## Binder of USO1 and GRH1 protein 1 (orf19.9118) in Candida albicans [Q5ALN3]

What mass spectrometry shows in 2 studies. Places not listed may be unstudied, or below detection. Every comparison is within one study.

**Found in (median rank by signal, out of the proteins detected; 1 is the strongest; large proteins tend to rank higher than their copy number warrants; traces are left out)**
• cultured cells	#1700 of 3300 (1 study)
• bone marrow-derived macrophages (Mus musculus with Candida albicans)	#4700 of 9300 (1 study)

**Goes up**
• Candida albicans SC5314 cells; Lee medium vs YNB minimal medium: 2.1-fold (n=4)